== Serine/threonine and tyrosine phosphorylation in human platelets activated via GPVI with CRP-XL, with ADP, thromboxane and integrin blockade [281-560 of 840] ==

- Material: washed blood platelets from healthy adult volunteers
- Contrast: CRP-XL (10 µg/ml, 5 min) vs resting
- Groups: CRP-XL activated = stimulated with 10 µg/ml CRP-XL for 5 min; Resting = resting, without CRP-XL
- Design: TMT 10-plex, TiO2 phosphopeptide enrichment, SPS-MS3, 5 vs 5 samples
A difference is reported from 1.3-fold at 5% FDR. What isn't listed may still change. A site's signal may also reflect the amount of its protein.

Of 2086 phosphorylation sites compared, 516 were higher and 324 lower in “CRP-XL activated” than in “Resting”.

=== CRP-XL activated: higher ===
- PITPNM2 S1277 (Membrane-associated phosphatidylinositol transfer protein 2) [Q9BZ72]  2.9×, 5/5 agree
- GSK3A S21 (Glycogen synthase kinase-3 alpha) [P49840]  2.9×, 5/5 agree
- DMTN S28 (Dematin) [Q08495]  2.9×, 5/5 agree
- OSTF1 S202 (Osteoclast-stimulating factor 1) [Q92882]  2.9×, 5/5 agree
- LAT2 S86 (Linker for activation of T-cells family member 2) [Q9GZY6]  2.9×, 5/5 agree
- N4BP1 S300 (NEDD4-binding protein 1) [O75113]  2.9×, 5/5 agree
- MBP S40 (Myelin basic protein) [P02686]  2.9×, 5/5 agree
- CABLES1 T415 (CDK5 and ABL1 enzyme substrate 1) [Q8TDN4]  2.9×, 5/5 agree
- MAP4K4 S900 (Mitogen-activated protein kinase kinase kinase kinase 4) [O95819]  2.9×, 5/5 agree
- MPRIP T166 (Myosin phosphatase Rho-interacting protein) [Q6WCQ1]  2.9×, 5/5 agree
- PROSER2 S212 (Proline and serine-rich protein 2) [Q86WR7]  2.9×, 5/5 agree
- VSIR S248 (V-type immunoglobulin domain-containing suppressor of T-cell activation) [Q9H7M9]  2.8×, 5/5 agree
- MYCT1 S135 (Myc target protein 1) [Q8N699]  2.8×, 5/5 agree
- INF2 T1054 (Inverted formin-2) [Q27J81]  2.8×, 5/5 agree
- VAMP8 S18 (Vesicle-associated membrane protein 8) [Q9BV40]  2.8×, 5/5 agree
- CKAP5 S1861 (Cytoskeleton-associated protein 5) [Q14008]  2.8×, 5/5 agree
- ZNRF2 S82 (E3 ubiquitin-protein ligase ZNRF2) [Q8NHG8]  2.8×, 5/5 agree
- STX7 S129 (Syntaxin-7) [O15400]  2.8×, 5/5 agree
- TSC2 S1364 (Tuberin) [P49815]  2.8×, 5/5 agree
- CABLES1 S291 (CDK5 and ABL1 enzyme substrate 1) [Q8TDN4]  2.8×, 5/5 agree
- BET1 S50 (BET1 homolog) [O15155]  2.8×, 5/5 agree
- ALKBH5 S308 (RNA demethylase ALKBH5) [Q6P6C2]  2.8×, 5/5 agree
- HSPB1 S82 (Heat shock protein beta-1) [P04792]  2.8×, 5/5 agree
- AKT1S1 T246 (Proline-rich AKT1 substrate 1) [Q96B36]  2.8×, 5/5 agree
- EIF4G1 S1101 (Eukaryotic translation initiation factor 4 gamma 1) [Q04637]  2.8×, 5/5 agree
- LUZP1 S57 (Leucine zipper protein 1) [Q86V48]  2.7×, 5/5 agree
- FRMD8 S446 (FERM domain-containing protein 8) [Q9BZ67]  2.7×, 5/5 agree
- SPAG9 S594 (C-Jun-amino-terminal kinase-interacting protein 4) [O60271]  2.7×, 5/5 agree
- HSPA8 S633 (Heat shock cognate 71 kDa protein) [P11142]  2.7×, 5/5 agree
- SLC66A2 S110 (Solute carrier family 66 member 2) [Q8N2U9]  2.7×, 5/5 agree
- SHC1 Y427 (SHC-transforming protein 1) [P29353]  2.7×, 5/5 agree
- ARFGEF2 S218 (Brefeldin A-inhibited guanine nucleotide-exchange protein 2) [Q9Y6D5]  2.7×, 5/5 agree
- CNST T294 (Consortin) [Q6PJW8]  2.7×, 5/5 agree
- LGALSL S25 (Galectin-related protein) [Q3ZCW2]  2.7×, 5/5 agree
- ARHGEF2 T679 (Rho guanine nucleotide exchange factor 2) [Q92974]  2.7×, 5/5 agree
- MCEMP1 Y38 (Mast cell-expressed membrane protein 1) [Q8IX19]  2.7×, 5/5 agree
- RASA3 Y807 (Ras GTPase-activating protein 3) [Q14644]  2.6×, 5/5 agree
- TEX2 S222 (Testis-expressed protein 2) [Q8IWB9]  2.6×, 5/5 agree
- BIN2 T276 (Bridging integrator 2) [Q9UBW5]  2.6×, 5/5 agree
- C2CD2L S426 (Phospholipid transfer protein C2CD2L) [O14523]  2.6×, 5/5 agree
- ARHGEF6 S640 (Rho guanine nucleotide exchange factor 6) [Q15052]  2.6×, 5/5 agree
- CBL S439 (E3 ubiquitin-protein ligase CBL) [P22681]  2.6×, 5/5 agree
- MFF T137 (Mitochondrial fission factor) [Q9GZY8]  2.6×, 5/5 agree
- RALGAPA1 T754 (Ral GTPase-activating protein subunit alpha-1) [Q6GYQ0]  2.6×, 5/5 agree
- ADD1 S12 (Alpha-adducin) [P35611]  2.6×, 5/5 agree
- RIPOR3 S340 (RIPOR family member 3) [Q96MK2]  2.6×, 5/5 agree
- DENND2C S221 (DENN domain-containing protein 2C) [Q68D51]  2.6×, 5/5 agree
- RIPOR3 S24 (RIPOR family member 3) [Q96MK2]  2.6×, 5/5 agree
- PRKRA S18 (Interferon-inducible double-stranded RNA-dependent protein kinase activator A) [O75569]  2.6×, 5/5 agree
- MAP3K4 S499 (Mitogen-activated protein kinase kinase kinase 4) [Q9Y6R4]  2.6×, 5/5 agree
- PDLIM7 T205 (PDZ and LIM domain protein 7) [Q9NR12]  2.6×, 5/5 agree
- ACLY T453 (ATP-citrate synthase) [P53396]  2.6×, 5/5 agree
- RPS6KC1 S605 (Ribosomal protein S6 kinase delta-1) [Q96S38]  2.5×, 5/5 agree
- ZZEF1 S1518 (Zinc finger ZZ-type and EF-hand domain-containing protein 1) [O43149]  2.5×, 5/5 agree
- EIF4ENIF1 S5 (Eukaryotic translation initiation factor 4E transporter) [Q9NRA8]  2.5×, 4/5 agree
- CKAP5 Y1860 (Cytoskeleton-associated protein 5) [Q14008]  2.5×, 5/5 agree
- TOM1L2 S479 (TOM1-like protein 2) [Q6ZVM7]  2.5×, 5/5 agree
- MICAL3 S1512 ([F-actin]-monooxygenase MICAL3) [Q7RTP6]  2.5×, 4/5 agree
- EMD S175 (Emerin) [P50402]  2.5×, 5/5 agree
- CLN6 S31 (Ceroid-lipofuscinosis neuronal protein 6) [Q9NWW5]  2.5×, 5/5 agree
- KANK2 S356 (KN motif and ankyrin repeat domain-containing protein 2) [Q63ZY3]  2.5×, 5/5 agree
- PLCB3 S1105 (1-phosphatidylinositol 4,5-bisphosphate phosphodiesterase beta-3) [Q01970]  2.5×, 5/5 agree
- PPP1R3E S33 (Protein phosphatase 1 regulatory subunit 3E) [Q9H7J1]  2.4×, 5/5 agree
- TBC1D15 S70 (TBC1 domain family member 15) [Q8TC07]  2.4×, 5/5 agree
- ASAP1 S1041 (Arf-GAP with SH3 domain, ANK repeat and PH domain-containing protein 1) [Q9ULH1]  2.4×, 5/5 agree
- DMXL1 S1896 (DmX-like protein 1) [Q9Y485]  2.4×, 5/5 agree
- SLAIN2 S48 (SLAIN motif-containing protein 2) [Q9P270]  2.4×, 5/5 agree
- ARHGAP18 S610 (Rho GTPase-activating protein 18) [Q8N392]  2.4×, 5/5 agree
- IL6ST S782 (Interleukin-6 receptor subunit beta) [P40189]  2.4×, 5/5 agree
- ZYX S344 (Zyxin) [Q15942]  2.4×, 5/5 agree
- CLCN7 S60 (H(+)/Cl(-) exchange transporter 7) [P51798]  2.4×, 5/5 agree
- MEF2D S121 (Myocyte-specific enhancer factor 2D) [Q14814]  2.4×, 5/5 agree
- DAGLB S574 (Diacylglycerol lipase-beta) [Q8NCG7]  2.4×, 5/5 agree
- PRRC2A S456 (Protein PRRC2A) [P48634]  2.4×, 5/5 agree
- RTN3 S246 (Reticulon-3) [O95197]  2.4×, 5/5 agree
- MYO5A S1652 (Unconventional myosin-Va) [Q9Y4I1]  2.4×, 5/5 agree
- MICAL3 S1310 ([F-actin]-monooxygenase MICAL3) [Q7RTP6]  2.4×, 5/5 agree
- BIN2 S395 (Bridging integrator 2) [Q9UBW5]  2.3×, 5/5 agree
- LYSMD3 S55 (LysM and putative peptidoglycan-binding domain-containing protein 3) [Q7Z3D4]  2.3×, 5/5 agree
- PKN1 S380 (Serine/threonine-protein kinase N1) [Q16512]  2.3×, 5/5 agree
- RIPOR2 T572 (Rho family-interacting cell polarization regulator 2) [Q9Y4F9]  2.3×, 5/5 agree
- NIBAN2 S692 (Protein Niban 2) [Q96TA1]  2.3×, 5/5 agree
- CDK16 S110 (Cyclin-dependent kinase 16) [Q00536]  2.3×, 5/5 agree
- CEP170 S881 (Centrosomal protein of 170 kDa) [Q5SW79]  2.3×, 5/5 agree
- RANBP1 S60 (Ran-specific GTPase-activating protein) [P43487]  2.3×, 5/5 agree
- BIN2 S440 (Bridging integrator 2) [Q9UBW5]  2.3×, 5/5 agree
- ARHGEF2 S886 (Rho guanine nucleotide exchange factor 2) [Q92974]  2.3×, 5/5 agree
- ADD1 T11 (Alpha-adducin) [P35611]  2.3×, 5/5 agree
- PPP1R12C S407 (Protein phosphatase 1 regulatory subunit 12C) [Q9BZL4]  2.3×, 5/5 agree
- BIN2 S259 (Bridging integrator 2) [Q9UBW5]  2.3×, 5/5 agree
- GRIPAP1 S692 (GRIP1-associated protein 1) [Q4V328]  2.3×, 5/5 agree
- ITPRID2 S668 (Protein ITPRID2) [P28290]  2.3×, 5/5 agree
- DAB2 S332 (Disabled homolog 2) [P98082]  2.3×, 5/5 agree
- TAB2 S582 (TGF-beta-activated kinase 1 and MAP3K7-binding protein 2) [Q9NYJ8]  2.2×, 5/5 agree
- RAB34 S241 (Ras-related protein Rab-34) [Q9BZG1]  2.2×, 5/5 agree
- ARHGAP6 S931 (Rho GTPase-activating protein 6) [O43182]  2.2×, 5/5 agree
- WAS Y291 (Actin nucleation-promoting factor WAS) [P42768]  2.2×, 5/5 agree
- BIN2 S435 (Bridging integrator 2) [Q9UBW5]  2.2×, 5/5 agree
- ZC3H12C S651 (Probable ribonuclease ZC3H12C) [Q9C0D7]  2.2×, 5/5 agree
- CLIP2 S53 (CAP-Gly domain-containing linker protein 2) [Q9UDT6]  2.2×, 5/5 agree
- TTYH3 S437 (Protein tweety homolog 3) [Q9C0H2]  2.2×, 5/5 agree
- PPP6R2 S289 (Serine/threonine-protein phosphatase 6 regulatory subunit 2) [O75170]  2.2×, 5/5 agree
- FYB1 S245 (FYN-binding protein 1) [O15117]  2.2×, 5/5 agree
- SVIL S968 (Supervillin) [O95425]  2.2×, 5/5 agree
- PEAK1 S572 (Inactive tyrosine-protein kinase PEAK1) [Q9H792]  2.2×, 5/5 agree
- ASAP1 S839 (Arf-GAP with SH3 domain, ANK repeat and PH domain-containing protein 1) [Q9ULH1]  2.2×, 5/5 agree
- RGL2 S409 (Ral guanine nucleotide dissociation stimulator-like 2) [O15211]  2.2×, 5/5 agree
- CABLES1 S290 (CDK5 and ABL1 enzyme substrate 1) [Q8TDN4]  2.2×, 5/5 agree
- PDLIM1 S118 (PDZ and LIM domain protein 1) [O00151]  2.2×, 5/5 agree
- PEAR1 Y890 (Platelet endothelial aggregation receptor 1) [Q5VY43]  2.2×, 5/5 agree
- RASGRP2 S116 (RAS guanyl-releasing protein 2) [Q7LDG7]  2.2×, 5/5 agree
- DOCK2 S1688 (Dedicator of cytokinesis protein 2) [Q92608]  2.2×, 5/5 agree
- DOCK5 S1834 (Dedicator of cytokinesis protein 5) [Q9H7D0]  2.2×, 5/5 agree
- STMN1 S63 (Stathmin) [P16949]  2.1×, 5/5 agree
- KANK2 S540 (KN motif and ankyrin repeat domain-containing protein 2) [Q63ZY3]  2.1×, 5/5 agree
- TNIK S766 (TRAF2 and NCK-interacting protein kinase) [Q9UKE5]  2.1×, 5/5 agree
- RNF25 S450 (E3 ubiquitin-protein ligase RNF25) [Q96BH1]  2.1×, 5/5 agree
- MYCT1 S138 (Myc target protein 1) [Q8N699]  2.1×, 5/5 agree
- MAP1A T504 (Microtubule-associated protein 1A) [P78559]  2.1×, 5/5 agree
- KIF2A S207 (Kinesin-like protein KIF2A) [O00139]  2.1×, 5/5 agree
- DAAM1 S1027 (Disheveled-associated activator of morphogenesis 1) [Q9Y4D1]  2.1×, 5/5 agree
- CDC37 S300 (Hsp90 co-chaperone Cdc37) [Q16543]  2.1×, 5/5 agree
- HUWE1 T3924 (E3 ubiquitin-protein ligase HUWE1) [Q7Z6Z7]  2.1×, 5/5 agree
- TRAF7 S108 (E3 ubiquitin-protein ligase TRAF7) [Q6Q0C0]  2.1×, 5/5 agree
- TBXA2R S329 (Thromboxane A2 receptor) [P21731]  2.1×, 5/5 agree
- PLPP7 S43 (Inactive phospholipid phosphatase 7) [Q8NBV4]  2.1×, 5/5 agree
- PEA15 S116 (Astrocytic phosphoprotein PEA-15) [Q15121]  2.1×, 5/5 agree
- PLEKHG3 S741 (Pleckstrin homology domain-containing family G member 3) [A1L390]  2.1×, 5/5 agree
- CCDC88A S1417 (Girdin) [Q3V6T2]  2.1×, 5/5 agree
- UBE2O S836 ((E3-independent) E2 ubiquitin-conjugating enzyme) [Q9C0C9]  2.1×, 5/5 agree
- ZFYVE27 S14 (Protrudin) [Q5T4F4]  2.1×, 5/5 agree
- SPAG9 T217 (C-Jun-amino-terminal kinase-interacting protein 4) [O60271]  2.1×, 5/5 agree
- CEP170 T644 (Centrosomal protein of 170 kDa) [Q5SW79]  2.1×, 5/5 agree
- PDE12 S224 (2',5'-phosphodiesterase 12) [Q6L8Q7]  2.1×, 5/5 agree
- ESAM S359 (Endothelial cell-selective adhesion molecule) [Q96AP7]  2.1×, 4/5 agree
- FERMT3 S345 (Fermitin family homolog 3) [Q86UX7]  2.1×, 5/5 agree
- CLIP2 T23 (CAP-Gly domain-containing linker protein 2) [Q9UDT6]  2.1×, 5/5 agree
- UFD1 S299 (Ubiquitin recognition factor in ER-associated degradation protein 1) [Q92890]  2×, 5/5 agree
- PTPN6 Y564 (Tyrosine-protein phosphatase non-receptor type 6) [P29350]  2×, 5/5 agree
- MYLK S1776 (Myosin light chain kinase, smooth muscle) [Q15746]  2×, 5/5 agree

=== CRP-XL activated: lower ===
- PABIR2 S115 (PABIR family member 2) [Q7Z309]  1.6×, 5/5 agree
- CCDC88A S1702 (Girdin) [Q3V6T2]  1.6×, 5/5 agree
- MPRIP S619 (Myosin phosphatase Rho-interacting protein) [Q6WCQ1]  1.6×, 5/5 agree
- ATP6V0A2 S695 (V-type proton ATPase 116 kDa subunit a 2) [Q9Y487]  1.6×, 4/5 agree
- P2RY1 S346 (P2Y purinoceptor 1) [P47900]  1.6×, 5/5 agree
- ARHGAP1 S47 (Rho GTPase-activating protein 1) [Q07960]  1.6×, 5/5 agree
- PATL1 T178 (Protein PAT1 homolog 1) [Q86TB9]  1.6×, 5/5 agree
- STIM1 S660 (Stromal interaction molecule 1) [Q13586]  1.6×, 5/5 agree
- TSC22D4 S279 (TSC22 domain family protein 4) [Q9Y3Q8]  1.6×, 5/5 agree
- LRRFIP2 T317 (Leucine-rich repeat flightless-interacting protein 2) [Q9Y608]  1.6×, 5/5 agree
- CLASP1 S797 (CLIP-associating protein 1) [Q7Z460]  1.6×, 5/5 agree
- DYNC1LI1 S421 (Cytoplasmic dynein 1 light intermediate chain 1) [Q9Y6G9]  1.6×, 5/5 agree
- TJP2 S702 (Tight junction protein 2) [Q9UDY2]  1.6×, 5/5 agree
- GRK6 S484 (G protein-coupled receptor kinase 6) [P43250]  1.5×, 5/5 agree
- DOCK8 S904 (Dedicator of cytokinesis protein 8) [Q8NF50]  1.5×, 5/5 agree
- HSP90AA1 S263 (Heat shock protein HSP 90-alpha) [P07900]  1.5×, 5/5 agree
- EIF4G2 T508 (Eukaryotic translation initiation factor 4 gamma 2) [P78344]  1.5×, 5/5 agree
- NEXN S365 (Nexilin) [Q0ZGT2]  1.5×, 5/5 agree
- AAK1 S26 (AP2-associated protein kinase 1) [Q2M2I8]  1.5×, 5/5 agree
- ACIN1 S216 (Apoptotic chromatin condensation inducer in the nucleus) [Q9UKV3]  1.5×, 5/5 agree
- RBM17 S222 (Splicing factor 45) [Q96I25]  1.5×, 5/5 agree
- ABLIM3 S373 (Actin-binding LIM protein 3) [O94929]  1.5×, 5/5 agree
- ZYX S267 (Zyxin) [Q15942]  1.5×, 5/5 agree
- PPP1R35 S52 (Protein phosphatase 1 regulatory subunit 35) [Q8TAP8]  1.5×, 5/5 agree
- ARAF S157 (Serine/threonine-protein kinase A-Raf) [P10398]  1.5×, 5/5 agree
- LAT2 S135 (Linker for activation of T-cells family member 2) [Q9GZY6]  1.5×, 5/5 agree
- ARHGAP45 S23 (Rho GTPase-activating protein 45) [Q92619]  1.5×, 5/5 agree
- MAP4 S941 (Microtubule-associated protein 4) [P27816]  1.5×, 5/5 agree
- ASAP2 T843 (Arf-GAP with SH3 domain, ANK repeat and PH domain-containing protein 2) [O43150]  1.5×, 5/5 agree
- WIPF1 S214 (WAS/WASL-interacting protein family member 1) [O43516]  1.5×, 5/5 agree
- ARHGAP1 S50 (Rho GTPase-activating protein 1) [Q07960]  1.5×, 5/5 agree
- PCNX3 S428 (Pecanex-like protein 3) [Q9H6A9]  1.5×, 5/5 agree
- FRMD4B T636 (FERM domain-containing protein 4B) [Q9Y2L6]  1.5×, 5/5 agree
- DOCK10 S1295 (Dedicator of cytokinesis protein 10) [Q96BY6]  1.5×, 5/5 agree
- CEP170 S1165 (Centrosomal protein of 170 kDa) [Q5SW79]  1.5×, 5/5 agree
- PHACTR4 S443 (Phosphatase and actin regulator 4) [Q8IZ21]  1.5×, 5/5 agree
- RAB6A S184 (Ras-related protein Rab-6A) [P20340]  1.5×, 5/5 agree
- SLC4A2 S173 (Anion exchange protein 2) [P04920]  1.5×, 5/5 agree
- NCK2 S90 (Cytoplasmic protein NCK2) [O43639]  1.5×, 4/5 agree
- FRY S1936 (Protein furry homolog) [Q5TBA9]  1.5×, 5/5 agree
- MAP1B S831 (Microtubule-associated protein 1B) [P46821]  1.5×, 5/5 agree
- AFAP1 S668 (Actin filament-associated protein 1) [Q8N556]  1.5×, 5/5 agree
- CLIP1 S200 (CAP-Gly domain-containing linker protein 1) [P30622]  1.5×, 5/5 agree
- ARHGAP32 S892 (Rho GTPase-activating protein 32) [A7KAX9]  1.5×, 5/5 agree
- LRBA S2064 (Lipopolysaccharide-responsive and beige-like anchor protein) [P50851]  1.5×, 5/5 agree
- MAP2 S1782 (Microtubule-associated protein 2) [P11137]  1.5×, 5/5 agree
- ASPSCR1 S502 (Tether containing UBX domain for GLUT4) [Q9BZE9]  1.5×, 5/5 agree
- AKAP13 S1906 (A-kinase anchor protein 13) [Q12802]  1.5×, 5/5 agree
- SAMD14 S173 (Sterile alpha motif domain-containing protein 14) [Q8IZD0]  1.5×, 5/5 agree
- EPS15L1 S560 (Epidermal growth factor receptor substrate 15-like 1) [Q9UBC2]  1.5×, 5/5 agree
- RAP1GAP2 S56 (Rap1 GTPase-activating protein 2) [Q684P5]  1.5×, 5/5 agree
- CLASP2 S370 (CLIP-associating protein 2) [O75122]  1.5×, 5/5 agree
- ZMYM3 S464 (Zinc finger MYM-type protein 3) [Q14202]  1.5×, 5/5 agree
- MICALL1 S578 (MICAL-like protein 1) [Q8N3F8]  1.5×, 5/5 agree
- MPL S531 (Thrombopoietin receptor) [P40238]  1.5×, 5/5 agree
- SYTL4 S294 (Synaptotagmin-like protein 4) [Q96C24]  1.5×, 4/5 agree
- AGAP2 S638 (Arf-GAP with GTPase, ANK repeat and PH domain-containing protein 2) [Q99490]  1.5×, 5/5 agree
- PDLIM5 S313 (PDZ and LIM domain protein 5) [Q96HC4]  1.5×, 5/5 agree
- DOCK10 T1231 (Dedicator of cytokinesis protein 10) [Q96BY6]  1.5×, 5/5 agree
- MAP4K2 S394 (Mitogen-activated protein kinase kinase kinase kinase 2) [Q12851]  1.5×, 5/5 agree
- SHANK3 T988 (SH3 and multiple ankyrin repeat domains protein 3) [Q9BYB0]  1.5×, 5/5 agree
- FLNA S1459 (Filamin-A) [P21333]  1.4×, 4/5 agree
- IGFBP5 S116 (Insulin-like growth factor-binding protein 5) [P24593]  1.4×, 5/5 agree
- TOP2B T1575 (DNA topoisomerase 2-beta) [Q02880]  1.4×, 5/5 agree
- KALRN S1817 (Kalirin) [O60229]  1.4×, 5/5 agree
- RABEP1 S374 (Rab GTPase-binding effector protein 1) [Q15276]  1.4×, 5/5 agree
- TOR1AIP1 S143 (Torsin-1A-interacting protein 1) [Q5JTV8]  1.4×, 5/5 agree
- LSR S464 (Lipolysis-stimulated lipoprotein receptor) [Q86X29]  1.4×, 5/5 agree
- STXBP5 S785 (Syntaxin-binding protein 5) [Q5T5C0]  1.4×, 5/5 agree
- NHERF1 S269 (Na(+)/H(+) exchange regulatory cofactor NHE-RF1) [O14745]  1.4×, 5/5 agree
- LRRFIP2 S309 (Leucine-rich repeat flightless-interacting protein 2) [Q9Y608]  1.4×, 5/5 agree
- BZW2 S412 (eIF5-mimic protein 1) [Q9Y6E2]  1.4×, 4/5 agree
- MICALL1 S640 (MICAL-like protein 1) [Q8N3F8]  1.4×, 5/5 agree
- MAP3K5 S1029 (Mitogen-activated protein kinase kinase kinase 5) [Q99683]  1.4×, 5/5 agree
- PITPNM2 S368 (Membrane-associated phosphatidylinositol transfer protein 2) [Q9BZ72]  1.4×, 5/5 agree
- TNIK S707 (TRAF2 and NCK-interacting protein kinase) [Q9UKE5]  1.4×, 5/5 agree
- WDR44 S563 (WD repeat-containing protein 44) [Q5JSH3]  1.4×, 5/5 agree
- INF2 S1149 (Inverted formin-2) [Q27J81]  1.4×, 5/5 agree
- LYST S1225 (Lysosomal-trafficking regulator) [Q99698]  1.4×, 5/5 agree
- WDR44 T219 (WD repeat-containing protein 44) [Q5JSH3]  1.4×, 5/5 agree
- SPIRE1 S464 (Protein spire homolog 1) [Q08AE8]  1.4×, 5/5 agree
- SYNRG T942 (Synergin gamma) [Q9UMZ2]  1.4×, 5/5 agree
- CARMIL1 S1360 (F-actin-uncapping protein LRRC16A) [Q5VZK9]  1.4×, 5/5 agree
- ARAP1 S229 (Arf-GAP with Rho-GAP domain, ANK repeat and PH domain-containing protein 1) [Q96P48]  1.4×, 5/5 agree
- LARP4B S601 (La-related protein 4B) [Q92615]  1.4×, 5/5 agree
- SLC12A6 T31 (Solute carrier family 12 member 6) [Q9UHW9]  1.4×, 5/5 agree
- ULK1 T468 (Serine/threonine-protein kinase ULK1) [O75385]  1.4×, 5/5 agree
- F5 S1690 (Coagulation factor V) [P12259]  1.4×, 5/5 agree
- SLC20A2 S256 (Sodium-dependent phosphate transporter 2) [Q08357]  1.4×, 5/5 agree
- FRY S1955 (Protein furry homolog) [Q5TBA9]  1.4×, 5/5 agree
- AP2A1 S655 (AP-2 complex subunit alpha-1) [O95782]  1.4×, 5/5 agree
- TJP2 S398 (Tight junction protein 2) [Q9UDY2]  1.4×, 4/5 agree
- CLIP1 S1364 (CAP-Gly domain-containing linker protein 1) [P30622]  1.4×, 4/5 agree
- KCTD20 S374 (BTB/POZ domain-containing protein KCTD20) [Q7Z5Y7]  1.4×, 5/5 agree
- HEXIM2 S51 (Protein HEXIM2) [Q96MH2]  1.4×, 4/5 agree
- SPAG9 S732 (C-Jun-amino-terminal kinase-interacting protein 4) [O60271]  1.4×, 5/5 agree
- VPS13C S737 (Intermembrane lipid transfer protein VPS13C) [Q709C8]  1.4×, 5/5 agree
- TOP2B S1466 (DNA topoisomerase 2-beta) [Q02880]  1.4×, 5/5 agree
- KIAA0930 S358 (Uncharacterized protein KIAA0930) [Q6ICG6]  1.4×, 5/5 agree
- GOPC S276 (Golgi-associated PDZ and coiled-coil motif-containing protein) [Q9HD26]  1.4×, 5/5 agree
- GAS2L1 S489 (GAS2-like protein 1) [Q99501]  1.4×, 5/5 agree
- ERBIN S598 (Erbin) [Q96RT1]  1.4×, 5/5 agree
- STXBP5 T784 (Syntaxin-binding protein 5) [Q5T5C0]  1.4×, 5/5 agree
- ARFGEF2 S227 (Brefeldin A-inhibited guanine nucleotide-exchange protein 2) [Q9Y6D5]  1.4×, 5/5 agree
- SH2B1 S125 (SH2B adapter protein 1) [Q9NRF2]  1.4×, 5/5 agree
- ARHGAP21 S1432 (Rho GTPase-activating protein 21) [Q5T5U3]  1.4×, 5/5 agree
- TJP2 S979 (Tight junction protein 2) [Q9UDY2]  1.4×, 5/5 agree
- HUWE1 S2619 (E3 ubiquitin-protein ligase HUWE1) [Q7Z6Z7]  1.4×, 5/5 agree
- ZDHHC5 S296 (Palmitoyltransferase ZDHHC5) [Q9C0B5]  1.4×, 5/5 agree
- EPN1 S420 (Epsin-1) [Q9Y6I3]  1.4×, 5/5 agree
- AAK1 S20 (AP2-associated protein kinase 1) [Q2M2I8]  1.4×, 5/5 agree
- TSC2 S1387 (Tuberin) [P49815]  1.4×, 5/5 agree
- C2CD2L S411 (Phospholipid transfer protein C2CD2L) [O14523]  1.4×, 5/5 agree
- RAB9A S179 (Ras-related protein Rab-9A) [P51151]  1.4×, 5/5 agree
- PSEN1 S366 (Presenilin-1) [P49768]  1.4×, 5/5 agree
- STOM S161 (Stomatin) [P27105]  1.4×, 5/5 agree
- FKBP15 S1164 (FK506-binding protein 15) [Q5T1M5]  1.4×, 5/5 agree
- LIMA1 S686 (LIM domain and actin-binding protein 1) [Q9UHB6]  1.4×, 5/5 agree
- CAVIN2 T33 (Caveolae-associated protein 2) [O95810]  1.4×, 4/5 agree
- FGB S67 (Fibrinogen beta chain) [P02675]  1.4×, 5/5 agree
- CTTN S405 (Src substrate cortactin) [Q14247]  1.4×, 5/5 agree
- SPTB S2124 (Spectrin beta chain, erythrocytic) [P11277]  1.4×, 5/5 agree
- RELCH S167 (RAB11-binding protein RELCH) [Q9P260]  1.4×, 4/5 agree
- BIN2 T366 (Bridging integrator 2) [Q9UBW5]  1.4×, 5/5 agree
- ACIN1 T408 (Apoptotic chromatin condensation inducer in the nucleus) [Q9UKV3]  1.4×, 5/5 agree
- RGCC S89 (Regulator of cell cycle RGCC) [Q9H4X1]  1.4×, 5/5 agree
- GRB2 S90 (Growth factor receptor-bound protein 2) [P62993]  1.4×, 5/5 agree
- MARCHF2 S223 (E3 ubiquitin-protein ligase MARCHF2) [Q9P0N8]  1.4×, 5/5 agree
- DIP2B S201 (Disco-interacting protein 2 homolog B) [Q9P265]  1.4×, 5/5 agree
- SNRK S518 (SNF-related serine/threonine-protein kinase) [Q9NRH2]  1.4×, 5/5 agree
- AAK1 T620 (AP2-associated protein kinase 1) [Q2M2I8]  1.4×, 5/5 agree
- MYLK S1438 (Myosin light chain kinase, smooth muscle) [Q15746]  1.4×, 5/5 agree
- TRAFD1 S415 (TRAF-type zinc finger domain-containing protein 1) [O14545]  1.4×, 4/5 agree
- AP3B1 S276 (AP-3 complex subunit beta-1) [O00203]  1.4×, 5/5 agree
- ROCK1 S1102 (Rho-associated protein kinase 1) [Q13464]  1.4×, 5/5 agree
- THUMPD1 S86 (THUMP domain-containing protein 1) [Q9NXG2]  1.3×, 5/5 agree
- ADD3 S677 (Gamma-adducin) [Q9UEY8]  1.3×, 5/5 agree
- NF1 S2515 (Neurofibromin) [P21359]  1.3×, 4/5 agree
- CD2AP S458 (CD2-associated protein) [Q9Y5K6]  1.3×, 5/5 agree
- ARHGAP5 S1195 (Rho GTPase-activating protein 5) [Q13017]  1.3×, 5/5 agree